**Sus scrofa Heme-binding protein 1 (HEBP1)**

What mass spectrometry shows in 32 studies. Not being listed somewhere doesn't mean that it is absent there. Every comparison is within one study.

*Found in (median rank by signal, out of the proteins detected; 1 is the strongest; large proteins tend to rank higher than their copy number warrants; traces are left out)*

monocyte-derived macrophages; rank 47 of 170 (1 study)
monocyte-derived macrophages (Sus scrofa with Suid alphaherpesvirus 1); rank 58 of 200 (1 study)
liver; rank 390 of 3700 (2 studies, 310 to 480)
duodenum; rank 440 of 3500 (1 study)
monocyte-derived macrophages (Sus scrofa with African swine fever virus); rank 170 of 420 (2 studies, 85 to 260)
lung; rank 580 of 4600 (1 study)
pancreatic ductal organoids; rank 800 of 8300 (1 study)
granulosa cells; rank 580 of 4300 (1 study)
liver; rank 450 of 1500 (1 study)
endometrium; rank 1000 of 5100 (1 study)
caudate nucleus; rank 1100 of 5100 (1 study)
airway leukocytes; rank 750 of 2400 (1 study)
lung; rank 1100 of 4200 (2 studies, 590 to 1600)
stomach pylorus; rank 950 of 3000 (1 study)
cerebral cortex; rank 1200 of 4600 (1 study)
peripheral blood mononuclear cells; rank 930 of 2800 (1 study)
IPEC-J2 cells; rank 870 of 2000 (1 study)
lung lower lobe; rank 1100 of 3200 (1 study)
IPEC-J2 cells (Sus scrofa with Salmonella enterica); rank 920 of 2100 (1 study)
anterior pituitary cells; rank 1600 of 6400 (1 study)
lung upper lobe; rank 1100 of 2900 (1 study)
muscle satellite cells; rank 1100 of 2700 (1 study)
vocal fold; rank 830 of 1600 (1 study)
skeletal muscle; rank 1200 of 2600 (2 studies, 1100 to 1300)
adenohypophysis; rank 1200 of 2600 (1 study)
WSL cells; rank 1600 of 3300 (2 studies, 1100 to 2100)
pancreas; rank 2300 of 6500 (2 studies)
kidney; rank 1600 of 3300 (1 study)
artery; rank 1300 of 2100 (1 study)
distal colon; rank 1800 of 3200 (1 study)
right atrium; rank 2300 of 5200 (1 study)
left atrium; rank 2300 of 5200 (1 study)
right ventricle; rank 2700 of 5000 (1 study)
longissimus dorsi muscle; rank 2900 of 5100 (1 study)
left ventricle; rank 2900 of 5000 (1 study)

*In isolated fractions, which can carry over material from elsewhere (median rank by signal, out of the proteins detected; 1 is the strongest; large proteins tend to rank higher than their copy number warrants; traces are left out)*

liver, cytosol; rank 360 of 1300 (1 study)
seminal plasma, extracellular vesicles; rank 500 of 1800 (1 study)

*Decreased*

postnatal day 3 vs adult, in liver microsomes of Göttingen minipigs: 1.6× (n=4)
gestational day 108 vs adult, in liver microsomes of Göttingen minipigs: 1.6× (n=4)
6 months vs 0 months old, small-body Lijiang pigs, in longissimus dorsi muscle of small-body Lijiang pigs: 2.5× (n=3)